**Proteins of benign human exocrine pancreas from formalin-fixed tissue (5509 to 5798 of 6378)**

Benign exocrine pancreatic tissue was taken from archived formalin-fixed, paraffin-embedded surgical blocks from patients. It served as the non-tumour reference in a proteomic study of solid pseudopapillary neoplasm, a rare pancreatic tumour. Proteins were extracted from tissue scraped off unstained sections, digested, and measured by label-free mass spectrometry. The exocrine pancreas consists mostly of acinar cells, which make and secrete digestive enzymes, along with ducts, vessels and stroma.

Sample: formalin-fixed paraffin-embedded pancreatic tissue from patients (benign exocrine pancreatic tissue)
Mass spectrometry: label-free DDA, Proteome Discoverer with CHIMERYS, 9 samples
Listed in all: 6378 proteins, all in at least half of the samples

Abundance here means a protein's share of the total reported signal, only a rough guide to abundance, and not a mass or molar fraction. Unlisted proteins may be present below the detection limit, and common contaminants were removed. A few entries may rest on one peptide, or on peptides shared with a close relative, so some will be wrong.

rank	symbol	protein name	amount (ppm)
5509	PPP1R14B	Protein phosphatase 1 regulatory subunit 14B	2.5
5510	IPO11	Importin-11	2.5
5511	FBXO4	F-box only protein 4	2.5
5512	GATB	Glutamyl-tRNA(Gln) amidotransferase subunit B, mitochondrial	2.5
5513	VPS37C	Vacuolar protein sorting-associated protein 37C	2.5
5514	PRUNE2	Protein prune homolog 2	2.5
5515	AGPAT4	1-acyl-sn-glycerol-3-phosphate acyltransferase delta	2.5
5516	HRAS	GTPase HRas	2.5
5517	ISG20	Interferon-stimulated gene 20 kDa protein	2.5
5518	ACP5	Tartrate-resistant acid phosphatase type 5	2.5
5519	TCEAL2	Transcription elongation factor A protein-like 2	2.5
5520	RTN4IP1	NAD(P)H oxidoreductase RTN4IP1, mitochondrial	2.5
5521	SLC39A10	Zinc transporter ZIP10	2.5
5522	STAT5A	Signal transducer and activator of transcription 5A	2.5
5523	GALNT5	Polypeptide N-acetylgalactosaminyltransferase 5	2.5
5524	YES1	Tyrosine-protein kinase Yes	2.5
5525	TTC9C	Tetratricopeptide repeat protein 9C	2.5
5526	WASF1	Actin-binding protein WASF1	2.5
5527	ST14	Suppressor of tumorigenicity 14 protein	2.5
5528	PITPNC1	Cytoplasmic phosphatidylinositol transfer protein 1	2.5
5529	SLC25A35	Solute carrier family 25 member 35	2.5
5530	ZER1	Protein zer-1 homolog	2.5
5531	ZCCHC8	Zinc finger CCHC domain-containing protein 8	2.4
5532	NCBP3	Nuclear cap-binding protein subunit 3	2.4
5533	MICOS13	MICOS complex subunit MIC13	2.4
5534	POLR3C	DNA-directed RNA polymerase III subunit RPC3	2.4
5535	MTIF3	Translation initiation factor IF-3, mitochondrial	2.4
5536	SAMD4B	Protein Smaug homolog 2	2.4
5537	SLPI	Antileukoproteinase	2.4
5538	GTPBP3	5-taurinomethyluridine-[tRNA] synthase subunit GTPB3, mitochondrial	2.4
5539	MAP6	Microtubule-associated protein 6	2.4
5540	PLA2G4A	Cytosolic phospholipase A2	2.4
5541	GPRIN1	G protein-regulated inducer of neurite outgrowth 1	2.4
5542	LIMS2	LIM and senescent cell antigen-like-containing domain protein 2	2.4
5543	TUBB1	Tubulin beta-1 chain	2.4
5544	ADAMTSL1	ADAMTS-like protein 1	2.4
5545	DICER1	Endoribonuclease Dicer	2.4
5546	BTN3A3	Butyrophilin subfamily 3 member A3	2.4
5547	GPLD1	Phosphatidylinositol-glycan-specific phospholipase D	2.4
5548	KIF13A	Kinesin-like protein KIF13A	2.4
5549	ELP2	Elongator complex protein 2	2.4
5550	AIF1L	Allograft inflammatory factor 1-like	2.4
5551	TEX10	Testis-expressed protein 10	2.4
5552	FAM50A	Protein FAM50A	2.4
5553	CPT1C	Palmitoyl thioesterase CPT1C	2.4
5554	ZSWIM8	Zinc finger SWIM domain-containing protein 8	2.4
5555	PUM1	Pumilio homolog 1	2.4
5556	SEZ6L	Seizure 6-like protein	2.4
5557	TEX2	Testis-expressed protein 2	2.4
5558	GPRIN3	G protein-regulated inducer of neurite outgrowth 3	2.4
5559	EPS8L3	Epidermal growth factor receptor kinase substrate 8-like protein 3	2.4
5560	NOL7	U3 small nucleolar RNA-associated protein NOL7	2.4
5561	ALPP	Alkaline phosphatase, placental type	2.4
5562	CLEC14A	C-type lectin domain family 14 member A	2.4
5563	MID1	E3 ubiquitin-protein ligase Midline-1	2.4
5564	USP19	Ubiquitin carboxyl-terminal hydrolase 19	2.4
5565	IGLV3-16	Immunoglobulin lambda variable 3-16	2.4
5566	DHPS	Deoxyhypusine synthase	2.4
5567	ITPK1	Inositol-tetrakisphosphate 1-kinase	2.4
5568	DPY19L3	Protein C-mannosyl-transferase DPY19L3	2.4
5569	C4BPB	C4b-binding protein beta chain	2.4
5570	ZFAND1	AN1-type zinc finger protein 1	2.4
5571	CEP170B	Centrosomal protein of 170 kDa protein B	2.4
5572	ALG10	Dol-P-Glc:Glc(2)Man(9)GlcNAc(2)-PP-Dol alpha-1,2-glucosyltransferase	2.4
5573	SV2B	Synaptic vesicle glycoprotein 2B	2.4
5574	CNOT4	CCR4-NOT transcription complex subunit 4	2.4
5575	C2orf49	Ashwin	2.4
5576	SLC6A19	Sodium-dependent neutral amino acid transporter B(0)AT1	2.4
5577	STAM2	Signal transducing adapter molecule 2	2.4
5578	DIMT1	Dimethyladenosine transferase	2.4
5579	CNOT7	CCR4-NOT transcription complex subunit 7	2.4
5580	ALDH1A3	Retinaldehyde dehydrogenase 3	2.4
5581	RNASEH2A	Ribonuclease H2 subunit A	2.4
5582	PLEK2	Pleckstrin-2	2.4
5583	LRRFIP2	Leucine-rich repeat flightless-interacting protein 2	2.4
5584	EPG5	Ectopic P granules protein 5 homolog	2.4
5585	UBE2E3	Ubiquitin-conjugating enzyme E2 E3	2.4
5586	ATP1A3	Sodium/potassium-transporting ATPase subunit alpha-3	2.4
5587	BSDC1	BSD domain-containing protein 1	2.4
5588	FAHD2B	Oxaloacetate tautomerase FAHD2B, mitochondrial	2.4
5589	STAT2	Signal transducer and activator of transcription 2	2.4
5590	SELENOW	Selenoprotein W	2.4
5591	THOC7	THO complex subunit 7	2.4
5592	TBXAS1	Thromboxane-A synthase	2.4
5593	ANGPTL2	Angiopoietin-related protein 2	2.4
5594	NKIRAS2	NF-kappa-B inhibitor-interacting Ras-like protein 2	2.4
5595	BCAR1	Breast cancer anti-estrogen resistance protein 1	2.3
5596	CCDC97	Coiled-coil domain-containing protein 97	2.3
5597	RHOB	Rho-related GTP-binding protein RhoB	2.3
5598	ACP3	Prostatic acid phosphatase	2.3
5599	PIGU	GPI-anchor transamidase component PIGU	2.3
5600	FGR	Tyrosine-protein kinase Fgr	2.3
5601	FGD4	FYVE, RhoGEF and PH domain-containing protein 4	2.3
5602	BAK1	Bcl-2 homologous antagonist/killer	2.3
5603	EXOSC3	Exosome complex component RRP40	2.3
5604	ARHGEF6	Rho guanine nucleotide exchange factor 6	2.3
5605	CTSE	Cathepsin E	2.3
5606	PNKD	Probable thioesterase PNKD	2.3
5607	PLCB2	1-phosphatidylinositol 4,5-bisphosphate phosphodiesterase beta-2	2.3
5608	CYHR1		2.3
5609	ARHGAP5	Rho GTPase-activating protein 5	2.3
5610	PYGM	Glycogen phosphorylase, muscle form	2.3
5611	TRMT6	tRNA (adenine(58)-N(1))-methyltransferase non-catalytic subunit TRM6	2.3
5612	OLFM3	Noelin-3	2.3
5613	ATRX	Transcriptional regulator ATRX	2.3
5614	ITSN1	Intersectin-1	2.3
5615	SIPA1L1	Signal-induced proliferation-associated 1-like protein 1	2.3
5616	PRSS57	Serine protease 57	2.3
5617	METTL26	Methyltransferase-like 26	2.3
5618	PIP4K2A	Phosphatidylinositol 5-phosphate 4-kinase type-2 alpha	2.3
5619	NUDT3	Diphosphoinositol polyphosphate phosphohydrolase 1	2.3
5620	IRAG1	Inositol 1,4,5-triphosphate receptor associated 1	2.3
5621	NSMCE2	E3 SUMO-protein ligase NSE2	2.3
5622	RPH3AL	Rab effector Noc2	2.3
5623	PLEKHF2	Pleckstrin homology domain-containing family F member 2	2.3
5624	HMGA2	High mobility group protein HMGI-C	2.3
5625	UNC13D	Protein unc-13 homolog D	2.3
5626	WTAP	Pre-mRNA-splicing regulator WTAP	2.3
5627	DNAAF5	Dynein axonemal assembly factor 5	2.3
5628	THOC3	THO complex subunit 3	2.3
5629	CA9	Carbonic anhydrase 9	2.3
5630	A4GALT	Lactosylceramide 4-alpha-galactosyltransferase	2.3
5631	SAP30BP	SAP30-binding protein	2.3
5632	ZNF22	Zinc finger protein 22	2.3
5633	RGL3	Ral guanine nucleotide dissociation stimulator-like 3	2.3
5634	SLC7A14	Solute carrier family 7 member 14	2.3
5635	C1GALT1	Glycoprotein-N-acetylgalactosamine 3-beta-galactosyltransferase 1	2.3
5636	LIMK2	LIM domain kinase 2	2.3
5637	CXorf38	Uncharacterized protein CXorf38	2.3
5638	MAPT	Microtubule-associated protein tau	2.3
5639	SH3PXD2B	SH3 and PX domain-containing protein 2B	2.3
5640	EGFLAM	Pikachurin	2.3
5641	TJP3	Tight junction protein ZO-3	2.3
5642	CLSTN3	Calsyntenin-3	2.3
5643	TRAPPC10	Trafficking protein particle complex subunit 10	2.3
5644	RRP9	U3 small nucleolar RNA-interacting protein 2	2.3
5645	PHKG2	Phosphorylase b kinase gamma catalytic chain, liver/testis isoform	2.3
5646	TM2D1	TM2 domain-containing protein 1	2.3
5647	INTS13	Integrator complex subunit 13	2.3
5648	PTPRT	Receptor-type tyrosine-protein phosphatase T	2.3
5649	GNAO1	Guanine nucleotide-binding protein G(o) subunit alpha	2.3
5650	PPP1R10	Serine/threonine-protein phosphatase 1 regulatory subunit 10	2.3
5651	ZC2HC1A	Zinc finger C2HC domain-containing protein 1A	2.3
5652	MED14	Mediator of RNA polymerase II transcription subunit 14	2.3
5653	GDF15	Growth/differentiation factor 15	2.3
5654	ZC3HAV1L	Zinc finger CCCH-type antiviral protein 1-like	2.3
5655	CPSF4	Cleavage and polyadenylation specificity factor subunit 4	2.3
5656	PGR	Progesterone receptor	2.3
5657	FAM20B	Glycosaminoglycan xylosylkinase	2.3
5658	ATXN3	Ataxin-3	2.3
5659	MTCL1	Microtubule cross-linking factor 1	2.3
5660	CBX7	Chromobox protein homolog 7	2.3
5661	MFSD1	Lysosomal dipeptide transporter MFSD1	2.2
5662	BLOC1S6	Biogenesis of lysosome-related organelles complex 1 subunit 6	2.2
5663	TNFAIP2	Tumor necrosis factor alpha-induced protein 2	2.2
5664	PDCL3	Phosducin-like protein 3	2.2
5665	RALGAPA2	Ral GTPase-activating protein subunit alpha-2	2.2
5666	RBM34	RNA-binding protein 34	2.2
5667	PRG4	Proteoglycan 4	2.2
5668	OSBPL3	Oxysterol-binding protein-related protein 3	2.2
5669	GPC6	Glypican-6	2.2
5670	INPP4A	Inositol polyphosphate-4-phosphatase type I A	2.2
5671	AP4M1	AP-4 complex subunit mu-1	2.2
5672	GSDMB	Gasdermin-B	2.2
5673	ACE	Angiotensin-converting enzyme	2.2
5674	IGFBP3	Insulin-like growth factor-binding protein 3	2.2
5675	MMRN2	Multimerin-2	2.2
5676	PSMG3	Proteasome assembly chaperone 3	2.2
5677	KIF1C	Kinesin-like protein KIF1C	2.2
5678	NSA2	Ribosome biogenesis protein NSA2 homolog	2.2
5679	CTCF	Transcriptional repressor CTCF	2.2
5680	TELO2	Telomere length regulation protein TEL2 homolog	2.2
5681	STK3	Serine/threonine-protein kinase 3	2.2
5682	STRN4	Striatin-4	2.2
5683	NOTCH2	Neurogenic locus notch homolog protein 2	2.2
5684	PALD1	Paladin	2.2
5685	CHCHD4	Mitochondrial intermembrane space import and assembly protein 40	2.2
5686	RANBP10	Ran-binding protein 10	2.2
5687	PITPNM3	Membrane-associated phosphatidylinositol transfer protein 3	2.2
5688	MRFAP1	MORF4 family-associated protein 1	2.2
5689	HARS2	Histidine--tRNA ligase, mitochondrial	2.2
5690	CWC15	Spliceosome-associated protein CWC15 homolog	2.2
5691	LARP4	La-related protein 4	2.2
5692	ARMC6	Armadillo repeat-containing protein 6	2.2
5693	SPOCK1	Testican-1	2.2
5694	NLE1	Notchless protein homolog 1	2.2
5695	XRCC1	DNA repair protein XRCC1	2.2
5696	CRELD1	Protein disulfide isomerase CRELD1	2.2
5697	NCBP2	Nuclear cap-binding protein subunit 2	2.2
5698	NIP7	60S ribosome subunit biogenesis protein NIP7 homolog	2.2
5699	CYBB	NADPH oxidase 2	2.2
5700	RIN1	Ras and Rab interactor 1	2.2
5701	AKT3	RAC-gamma serine/threonine-protein kinase	2.2
5702	DTX3	Probable E3 ubiquitin-protein ligase DTX3	2.2
5703	RENBP	N-acylglucosamine 2-epimerase	2.2
5704	RBPJ	Recombining binding protein suppressor of hairless	2.2
5705	TMEM19	Transmembrane protein 19	2.2
5706	CERS5	Ceramide synthase 5	2.2
5707	KRT20	Keratin, type I cytoskeletal 20	2.2
5708	COL3A1	Collagen alpha-1(III) chain	2.2
5709	RFK	Riboflavin kinase	2.2
5710	PHLDB1	Pleckstrin homology-like domain family B member 1	2.2
5711	EXOC6	Exocyst complex component 6	2.2
5712	MRPL28	Large ribosomal subunit protein bL28m	2.2
5713	CFC1B	Cryptic family protein 1B	2.2
5714	PGS1	CDP-diacylglycerol--glycerol-3-phosphate 3-phosphatidyltransferase, mitochondrial	2.2
5715	GCC1	GRIP and coiled-coil domain-containing protein 1	2.2
5716	BORCS5	BLOC-1-related complex subunit 5	2.2
5717	MEF2D	Myocyte-specific enhancer factor 2D	2.2
5718	KDM3A	Lysine-specific demethylase 3A	2.2
5719	WBP4	WW domain-binding protein 4	2.2
5720	SLC12A7	Solute carrier family 12 member 7	2.2
5721	PTPRJ	Receptor-type tyrosine-protein phosphatase eta	2.2
5722	PTGS2	Prostaglandin G/H synthase 2	2.2
5723	MMP1	Interstitial collagenase	2.2
5724	LOXL2	Lysyl oxidase homolog 2	2.2
5725	TRIR	Telomerase RNA component interacting RNase	2.2
5726	UBL5	Ubiquitin-like protein 5	2.2
5727	ANKS4B	Ankyrin repeat and SAM domain-containing protein 4B	2.2
5728	SMOC2	SPARC-related modular calcium-binding protein 2	2.2
5729	MMRN1	Multimerin-1	2.2
5730	PFKFB4	6-phosphofructo-2-kinase/fructose-2,6-bisphosphatase 4	2.1
5731	CCDC91	Coiled-coil domain-containing protein 91	2.1
5732	DIDO1	Death-inducer obliterator 1	2.1
5733	GLE1	mRNA export factor GLE1	2.1
5734	VRK1	Serine/threonine-protein kinase VRK1	2.1
5735	PLAUR	Urokinase plasminogen activator surface receptor	2.1
5736	JPT1	Jupiter microtubule associated homolog 1	2.1
5737	CYP4F11	Cytochrome P450 4F11	2.1
5738	INTS8	Integrator complex subunit 8	2.1
5739	CTR9	RNA polymerase-associated protein CTR9 homolog	2.1
5740	GIMAP1	GTPase IMAP family member 1	2.1
5741	DNAJC17	DnaJ homolog subfamily C member 17	2.1
5742	GPKOW	G-patch domain and KOW motifs-containing protein	2.1
5743	SIGLEC1	Sialoadhesin	2.1
5744	CTNNA2	Catenin alpha-2	2.1
5745	FGF2	Fibroblast growth factor 2	2.1
5746	HOMER3	Homer protein homolog 3	2.1
5747	TMEM123	Porimin	2.1
5748	LEPROT	Leptin receptor gene-related protein	2.1
5749	DPP8	Dipeptidyl peptidase 8	2.1
5750	KIF1B	Kinesin-like protein KIF1B	2.1
5751	SRSF12	Serine/arginine-rich splicing factor 12	2.1
5752	B3GNT3	N-acetyllactosaminide beta-1,3-N-acetylglucosaminyltransferase 3	2.1
5753	IRF9	Interferon regulatory factor 9	2.1
5754	MTHFR	Methylenetetrahydrofolate reductase (NADPH)	2.1
5755	IFT57	Intraflagellar transport protein 57 homolog	2.1
5756	HECA	Headcase protein homolog	2.1
5757	LRMDA	Leucine-rich melanocyte differentiation-associated protein	2.1
5758	XPO6	Exportin-6	2.1
5759	KYNU	Kynureninase	2.1
5760	UNG	Uracil-DNA glycosylase	2.1
5761	TRIM32	E3 ubiquitin-protein ligase TRIM32	2.1
5762	VPS37B	Vacuolar protein sorting-associated protein 37B	2.1
5763	SLC25A16	Solute carrier family 25 member 16	2.1
5764	FUNDC1	FUN14 domain-containing protein 1	2.1
5765	MAK16	Protein MAK16 homolog	2.1
5766	WAPL	Wings apart-like protein homolog	2.1
5767	CILP	Cartilage intermediate layer protein 1	2.1
5768	NEK1	Serine/threonine-protein kinase Nek1	2.1
5769	WDR4	tRNA (guanine-N(7)-)-methyltransferase non-catalytic subunit WDR4	2.1
5770	FBXL15	F-box/LRR-repeat protein 15	2.1
5771	UBP1	Upstream-binding protein 1	2.1
5772	RING1	E3 ubiquitin-protein ligase RING1	2.1
5773	POMT1	Protein O-mannosyl-transferase 1	2.1
5774	THUMPD3	tRNA (guanine(6)-N(2))-methyltransferase THUMP3	2.1
5775	TRMT2A	tRNA (uracil-5-)-methyltransferase homolog A	2.1
5776	MRPS24	Small ribosomal subunit protein uS3m	2.1
5777	ELL	RNA polymerase II elongation factor ELL	2.1
5778	BST2	Bone marrow stromal antigen 2	2.1
5779	SPTLC2	Serine palmitoyltransferase 2	2.1
5780	UGT1A10	UDP-glucuronosyltransferase 1A10	2.1
5781	GIMAP8	GTPase IMAP family member 8	2.1
5782	PGLYRP1	Peptidoglycan recognition protein 1	2.1
5783	ANGPTL4	Angiopoietin-related protein 4	2.1
5784	KANK1	KN motif and ankyrin repeat domain-containing protein 1	2.1
5785	AKTIP	AKT-interacting protein	2.1
5786	SYNC	Syncoilin	2.1
5787	PGAM2	Phosphoglycerate mutase 2	2.1
5788	SELENOS	Selenoprotein S	2.1
5789	AXIN2	Axin-2	2.1
5790	F5	Coagulation factor V	2.1
5791	CAMK2G	Calcium/calmodulin-dependent protein kinase type II subunit gamma	2.1
5792	THBS3	Thrombospondin-3	2.1
5793	ERCC1	DNA excision repair protein ERCC-1	2.1
5794	NAT8L	N-acetylaspartate synthetase	2.1
5795	BIRC6	Dual E2 ubiquitin-conjugating enzyme/E3 ubiquitin-protein ligase BIRC6	2.1
5796	MCMBP	Mini-chromosome maintenance complex-binding protein	2.1
5797	TBC1D22A	TBC1 domain family member 22A	2.1
5798	PEX6	Peroxisomal ATPase PEX6	2